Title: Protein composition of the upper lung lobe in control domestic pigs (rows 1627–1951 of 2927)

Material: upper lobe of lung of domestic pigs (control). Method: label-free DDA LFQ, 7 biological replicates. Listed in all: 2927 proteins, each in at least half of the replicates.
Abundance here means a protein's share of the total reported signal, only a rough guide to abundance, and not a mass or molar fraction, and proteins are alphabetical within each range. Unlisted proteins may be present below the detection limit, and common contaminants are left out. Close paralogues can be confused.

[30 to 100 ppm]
Symbol,Protein name
ACADSB,"short/branched chain specific acyl-CoA dehydrogenase, mitochondrial"
ANPEP,Aminopeptidase N
APIP,methylthioribulose-1-phosphate dehydratase
ARL1,ADP-ribosylation factor-like protein 1 isoform X1
ATP6V0D1,V-type proton ATPase subunit d 1
ATP6V1E1,V-type proton ATPase subunit E 1
BPNT1,"3(2),5-bisphosphate nucleotidase 1 isoform X4"
BTF3,transcription factor BTF3
C6,complement component C6 precursor
CAD,CAD protein
CD14,monocyte differentiation antigen CD14 precursor
CDH1,cadherin-1 precursor
CIRBP,cold-inducible RNA-binding protein isoform X2
COBLL1,cordon-bleu protein-like 1 isoform X11
COPS3,COP9 signalosome complex subunit 3
CPN2,carboxypeptidase N subunit 2
CSPG4,chondroitin sulfate proteoglycan 4
DHRS7,dehydrogenase/reductase SDR family member 7
ECHDC1,ethylmalonyl-CoA decarboxylase isoform X1
EPHX2,Bifunctional epoxide hydrolase 2
GPS1,COP9 signalosome complex subunit 1 isoform X1
GRN,granulins precursor
GUCY1B1,guanylate cyclase soluble subunit beta-1 isoform X1
GYS1,"glycogen synthase, muscle"
HMCN1,hemicentin-1 isoform X1
IGBP1,immunoglobulin-binding protein 1
IL6ST,interleukin-6 receptor subunit beta isoform X1
KLKB1,plasma kallikrein
LAMP1,lysosome-associated membrane glycoprotein 1 precursor
LOC100522011,apoptosis-associated speck-like protein containing a CARD
LOC100626015,nodal modulator 1
LRRC59,leucine-rich repeat-containing protein 59
LSM3,U6 snRNA-associated Sm-like protein LSm3 isoform X1
LSM7,U6 snRNA-associated Sm-like protein LSm7
MAPK14,mitogen-activated protein kinase 14 isoform X1
METAP2,methionine aminopeptidase 2 isoform X2
MOB1A,MOB kinase activator 1A
MX2,interferon-induced GTP-binding protein Mx2
MYADM,myeloid-associated differentiation marker
NASP,nuclear autoantigenic sperm protein isoform X1
NDUFS3,"NADH dehydrogenase iron-sulfur protein 3, mitochondrial"
NOP56,nucleolar protein 56
NSUN2,tRNA (cytosine(34)-C(5))-methyltransferase isoform X2
PAICS,multifunctional protein ADE2
PDCD4,programmed cell death protein 4
PFDN2,prefoldin subunit 2
PLEKHO2,pleckstrin homology domain-containing family O member 2
PLGRKT,plasminogen receptor (KT)
PODXL,podocalyxin
PPP3R1,calcineurin subunit B type 1
PSMB7,Proteasome subunit beta type-7
PYCR3,pyrroline-5-carboxylate reductase 3
RAB5A,Ras-related protein Rab-5A
RCSD1,capZ-interacting protein isoform X1
RPA1,replication protein A 70 kDa DNA-binding subunit
RPIA,Ribose-5-phosphate isomerase
RPL31,Large ribosomal subunit protein eL31
SHMT2,"serine hydroxymethyltransferase, mitochondrial"
SPAG9,C-Jun-amino-terminal kinase-interacting protein 4 isoform X12
SRP68,signal recognition particle subunit SRP68
SSRP1,FACT complex subunit SSRP1 isoform X2
SUCLA2,"succinate--CoA ligase subunit beta, mitochondrial isoform X2"
TCERG1,transcription elongation regulator 1
TMX1,thioredoxin-related transmembrane protein 1 isoform X1
TOLLIP,toll-interacting protein

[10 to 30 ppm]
Gene,Name
ABHD10,"mycophenolic acid acyl-glucuronide esterase, mitochondrial isoform X1"
ACAA1,"3-ketoacyl-CoA thiolase, peroxisomal isoform X1"
ACSS2,"acetyl-coenzyme A synthetase, cytoplasmic isoform X1"
ACTL6A,actin-like protein 6A isoform X1
ADGRE5,CD97 antigen precursor
ADPRS,poly(ADP-ribose) glycohydrolase ARH3
ADSL,adenylosuccinate lyase
AEBP1,adipocyte enhancer-binding protein 1
AGFG1,arf-GAP domain and FG repeat-containing protein 1 isoform X12
AIMP2,aminoacyl tRNA synthase complex-interacting multifunctional protein 2 isoform 1
AIP,AH receptor-interacting protein isoform X1
ANO6,anoctamin-6
APOF,apolipoprotein F precursor
ARAP1,"arf-GAP with Rho-GAP domain, ANK repeat and PH domain-containing protein 1"
ARHGAP17,rho GTPase-activating protein 17 isoform X4
ARHGAP45,minor histocompatibility protein HA-1 isoform X3
ARPC5L,actin-related protein 2/3 complex subunit 5-like protein
ARPIN,arpin
ASPSCR1,tether containing UBX domain for GLUT4 isoform X2
ATG3,ubiquitin-like-conjugating enzyme ATG3
ATIC,bifunctional purine biosynthesis protein PURH
ATP1B1,Sodium/potassium-transporting ATPase subunit beta-1
ATP2B1,Plasma membrane calcium-transporting ATPase 1
ATP6V1C1,V-type proton ATPase subunit C 1 isoform X1
ATP6V1F,V-type proton ATPase subunit F
ATP6V1G1,V-type proton ATPase subunit G 1
AZGP1,zinc-alpha-2-glycoprotein
BAG3,BAG family molecular chaperone regulator 3
BCAT2,"branched-chain-amino-acid aminotransferase, mitochondrial isoform X3"
BCLAF1,bcl-2-associated transcription factor 1 isoform X2
BOLA2B,bolA-like protein 2
BPHL,valacyclovir hydrolase precursor
BTF3L4,transcription factor BTF3 homolog 4 isoform X1
C10H9orf64,UPF0553 protein C9orf64 homolog isoform X2
C1QC,complement C1q subcomponent subunit C isoform X1
C1S,Complement C1s subcomponent
C8A,complement component C8 alpha chain precursor
C8G,complement component C8 gamma chain precursor
CAMK2G,calcium/calmodulin-dependent protein kinase type II subunit gamma isoform X1
CAPS,calcyphosin isoform X1
CASKIN2,caskin-2
CASP6,caspase-6 isoform X1
CBX1,chromobox protein homolog 1 isoform X2
CD68,macrosialin precursor
CDK5RAP3,CDK5 regulatory subunit-associated protein 3
CEMIP2,transmembrane protein 2 isoform X1
CGN,cingulin
CHCHD2,coiled-coil-helix-coiled-coil-helix domain-containing protein 2
CHMP4B,charged multivesicular body protein 4b
CHMP5,charged multivesicular body protein 5
CHORDC1,Cysteine and histidine-rich domain-containing protein 1
CMBL,carboxymethylenebutenolidase homolog
CNPY3,Protein canopy homolog 3
CTSH,Pro-cathepsin H
CUL3,cullin-3 isoform X1
CYP7B1,25-hydroxycholesterol 7-alpha-hydroxylase-like isoform X1
CZIB,UPF0587 protein C1orf123 homolog
DAB2,disabled homolog 2 isoform X2
DAD1,Dolichyl-diphosphooligosaccharide--protein glycosyltransferase subunit DAD1
DCTN3,Dynactin subunit 3
DCTN4,dynactin subunit 4
DIABLO,"diablo homolog, mitochondrial"
DNAJB1,dnaJ homolog subfamily B member 1
DNAJC8,dnaJ homolog subfamily C member 8 isoform X2
DPY30,protein dpy-30 homolog isoform X1
DR1,protein Dr1
ECM1,extracellular matrix protein 1 isoform X5
ECPAS,proteasome-associated protein ECM29 homolog isoform X2
EHHADH,peroxisomal bifunctional enzyme
EIF1,eukaryotic translation initiation factor 1
EIF1AY,"eukaryotic translation initiation factor 1A, Y-linked"
EIF2AK2,"interferon-induced, double-stranded RNA-activated protein kinase"
EIF5B,eukaryotic translation initiation factor 5B isoform X2
ELMO2,engulfment and cell motility protein 2 isoform X1
ENSA,alpha-endosulfine
EPB42,erythrocyte membrane protein band 4.2 isoform X3
EPN2,epsin-2 isoform X3
ERGIC1,endoplasmic reticulum-Golgi intermediate compartment protein 1 isoform X2
EVL,ena/VASP-like protein isoform X3
EXOC2,exocyst complex component 2 isoform X4
F11R,junctional adhesion molecule A precursor
F5,Coagulation factor V
FAM162B,protein FAM162B
FBLN2,fibulin-2 isoform X2
FBP1,"Fructose-1,6-bisphosphatase 1"
FKBP15,FK506-binding protein 15
FKBP5,peptidyl-prolyl cis-trans isomerase FKBP5 isoform X1
FMO5,dimethylaniline monooxygenase 5
FNBP1,formin-binding protein 1
FNTA,protein farnesyltransferase/geranylgeranyltransferase type-1 subunit alpha
GM2A,ganglioside GM2 activator isoform X2
GMDS,"GDP-mannose 4,6 dehydratase isoform X1"
GNA11,Guanine nucleotide-binding protein subunit alpha-11
GNAI3,guanine nucleotide-binding protein G(k) subunit alpha isoform X1
GNG10,guanine nucleotide-binding protein G(I)/G(S)/G(O) subunit gamma-10 isoform X2
GNPDA2,glucosamine-6-phosphate isomerase 2 isoform X1
GNS,N-acetylglucosamine-6-sulfatase
GSDMD,gasdermin-D
HACD3,very-long-chain (3R)-3-hydroxyacyl-CoA dehydratase 3
HBS1L,HBS1-like protein isoform X2
HOOK3,protein Hook homolog 3 isoform X2
HPCAL1,Hippocalcin-like protein 1
HPGD,15-hydroxyprostaglandin dehydrogenase
IARS2,"isoleucine--tRNA ligase, mitochondrial"
IDH3G,"isocitrate dehydrogenase subunit gamma, mitochondrial isoform X2"
IFIT1,interferon-induced protein with tetratricopeptide repeats 1
IFIT3,interferon-induced protein with tetratricopeptide repeats 3 isoform X1
IGFBP7,insulin-like growth factor-binding protein 7 precursor
INF2,inverted formin-2
ISG15,ubiquitin-like protein ISG15
ITGA4,integrin alpha-4 isoform X2
ITIH5,inter-alpha-trypsin inhibitor heavy chain H5
KPNA3,importin subunit alpha-4
LAMTOR3,ragulator complex protein LAMTOR3 isoform X1
LANCL2,lanC-like protein 2 isoform X3
LBR,lamin-B receptor
LCP2,lymphocyte cytosolic protein 2 isoform X2
LNPEP,leucyl-cystinyl aminopeptidase
LOC100155195,guanylate-binding protein 7
LOC100524873,"cytochrome b-c1 complex subunit 6, mitochondrial isoform X2"
LOC100525572,SLAM family member 9 isoform X4
LOC100625049,isopentenyl-diphosphate Delta-isomerase 1 isoform X2
LOC100738684,malignant T-cell-amplified sequence 1
LOC100739508,glutathione S-transferase P-like
LOC100739611,proteoglycan 3 isoform X2
LPCAT1,lysophosphatidylcholine acyltransferase 1 isoform X4
LRRC57,leucine-rich repeat-containing protein 57
LSM6,U6 snRNA-associated Sm-like protein LSm6 isoform X2
LYPLA2,acyl-protein thioesterase 2
MAPRE2,microtubule-associated protein RP/EB family member 2 isoform X3
MOBKL3,mps one binder kinase activator-like 3
MOGS,mannosyl-oligosaccharide glucosidase
MRI1,methylthioribose-1-phosphate isomerase
MTA2,metastasis-associated protein MTA2 isoform X1
MTCH1,mitochondrial carrier homolog 1 isoform 2
MTDH,protein LYRIC isoform X2
MYO1F,unconventional myosin-If
MYO1G,unconventional myosin-Ig isoform X3
NAAA,N-acylethanolamine-hydrolyzing acid amidase
NCBP1,nuclear cap-binding protein subunit 1
NDUFA10,"NADH dehydrogenase 1 alpha subcomplex subunit 10, mitochondrial"
NDUFB10,NADH dehydrogenase 1 beta subcomplex subunit 10
NDUFV2,"NADH dehydrogenase flavoprotein 2, mitochondrial"
NECAP2,adaptin ear-binding coat-associated protein 2 isoform X1
NFKB1,nuclear factor NF-kappa-B p105 subunit
NOP58,nucleolar protein 58 isoform X2
NPLOC4,nuclear protein localization protein 4 homolog
NUCB2,nucleobindin-2
NUDT5,ADP-sugar pyrophosphatase isoform X1
NUP153,nuclear pore complex protein Nup153 isoform X4
NUP155,nuclear pore complex protein Nup155
NUP62,nuclear pore glycoprotein p62
P4HA1,prolyl 4-hydroxylase subunit alpha-1 isoform X1
PABPN1,polyadenylate-binding protein 2
PAPSS1,bifunctional 3-phosphoadenosine 5-phosphosulfate synthase 1 isoform X1
PCDH1,protocadherin-1 isoform X1
PDIA5,protein disulfide-isomerase A5
PFDN1,prefoldin subunit 1
PFDN5,prefoldin subunit 5
PFDN6,prefoldin subunit 6
PFKM,"ATP-dependent 6-phosphofructokinase, muscle type"
PI4KA,phosphatidylinositol 4-kinase alpha isoform X2
PLCG2,"1-phosphatidylinositol 4,5-bisphosphate phosphodiesterase gamma-2 isoform X1"
PLOD1,"procollagen-lysine,2-oxoglutarate 5-dioxygenase 1"
PLPBP,proline synthase co-transcribed bacterial homolog protein isoform X1
PON1,serum paraoxonase/arylesterase 1 isoform X2
PPFIBP1,liprin-beta-1 isoform X3
PPIL1,peptidyl-prolyl cis-trans isomerase-like 1
PPM1G,protein phosphatase 1G isoform X1
PPP6C,serine/threonine-protein phosphatase 6 catalytic subunit
PPP6R1,serine/threonine-protein phosphatase 6 regulatory subunit 1
PRAF2,PRA1 family protein 2
PRKCB,protein kinase C beta type isoform X1
PRMT5,protein arginine N-methyltransferase 5
PROC,Vitamin K-dependent protein C
PSIP1,PC4 and SFRS1-interacting protein isoform X1
PSMB10,proteasome subunit beta type-10
PTK7,inactive tyrosine-protein kinase 7
PXDN,peroxidasin homolog isoform X1
RAB12,ras-related protein Rab-12
RAB27A,Ras-related protein Rab-27A
RAD21,double-strand-break repair protein rad21 homolog
RAD23A,UV excision repair protein RAD23 homolog A isoform X2
RALB,ras-related protein Ral-B
RAP2A,Ras-related protein Rap-2a
RBM25,RNA-binding protein 25 isoform X1
RBM3,RNA-binding protein 3 isoform X2
RBP4,Retinol-binding protein 4
RCC1,regulator of chromosome condensation isoform X4
RER1,protein RER1
REXO2,"oligoribonuclease, mitochondrial"
RIDA,ribonuclease UK114
RNASET2,ribonuclease T2
ROCK1,rho-associated protein kinase 1
RPA2,replication protein A 32 kDa subunit
RPE,ribulose-phosphate 3-epimerase isoform X3
RPL13A,60S ribosomal protein L13a isoform 1
RPL38,60S ribosomal protein L38
RPS15,Small ribosomal subunit protein uS19
RPS24,40S ribosomal protein S24 isoform X5
RRM1,ribonucleoside-diphosphate reductase large subunit
RTN1,reticulon-1 isoform 1
RUFY1,RUN and FYVE domain-containing protein 1 isoform X2
SACM1L,phosphatidylinositide phosphatase SAC1 isoform X1
SART3,squamous cell carcinoma antigen recognized by T-cells 3 isoform X2
SCGB1A1,uteroglobin
SCIN,adseverin
SEC23B,protein transport protein Sec23B isoform X1
SEC24D,protein transport protein Sec24D
SEC61A1,protein transport protein Sec61 subunit alpha isoform X1
SEPTIN5,septin-5 isoform X2
SH3KBP1,SH3 domain-containing kinase-binding protein 1 isoform X8
SHTN1,shootin-1 isoform X1
SLA-3,MHC class I antigen 3 precursor
SLC3A2,4F2 cell-surface antigen heavy chain
SMU1,WD40 repeat-containing protein SMU1
SNRNP40,U5 small nuclear ribonucleoprotein 40 kDa protein
SNRPA1,U2 small nuclear ribonucleoprotein A
SNRPF,small nuclear ribonucleoprotein F
SNTB2,beta-2-syntrophin
SON,protein SON isoform X1
SORD,sorbitol dehydrogenase
SPCS2,signal peptidase complex subunit 2
SRP54,signal recognition particle 54 kDa protein
SSH3,protein phosphatase Slingshot homolog 3 isoform X2
SSR1,"signal sequence receptor, alpha"
STAT6,signal transducer and activator of transcription 6 isoform X2
STK10,serine/threonine-protein kinase 10
STK4,serine/threonine-protein kinase 4 isoform X1
STRN,striatin isoform X2
STX12,syntaxin-12
STX7,syntaxin-7
SYK,Tyrosine-protein kinase SYK
SYNE1,nesprin-1
SYNPO,synaptopodin
TACSTD1,Epithelial cell adhesion molecule
TAX1BP3,tax1-binding protein 3
TBCB,tubulin-folding cofactor B
TBCD,tubulin-specific chaperone D
TIAL1,nucleolysin TIAR isoform X5
TM9SF3,transmembrane 9 superfamily member 3
TMEM109,transmembrane protein 109
TOR1AIP1,torsin-1A-interacting protein 1
TPPP,tubulin polymerization-promoting protein isoform X1
TRIOBP,TRIO and F-actin-binding protein isoform X1
TSN,translin isoform X1
TSTD1,thiosulfate sulfurtransferase/rhodanese-like domain-containing protein 1 isoform X2
UACA,uveal autoantigen with coiled-coil domains and ankyrin repeats isoform X6
UBA5,ubiquitin-like modifier-activating enzyme 5
UBE2M,NEDD8-conjugating enzyme Ubc12
UFD1,ubiquitin fusion degradation protein 1 homolog isoform X1
UROD,uroporphyrinogen decarboxylase
USP15,ubiquitin carboxyl-terminal hydrolase 15 isoform X2
VAMP8,vesicle-associated membrane protein 8
VBP1,prefoldin subunit 3
VPS25,vacuolar protein-sorting-associated protein 25
VPS36,vacuolar protein-sorting-associated protein 36 isoform X1
VTA1,vacuolar protein sorting-associated protein VTA1 homolog isoform X1
WASHC4,WASH complex subunit 4
WDR82,WD repeat-containing protein 82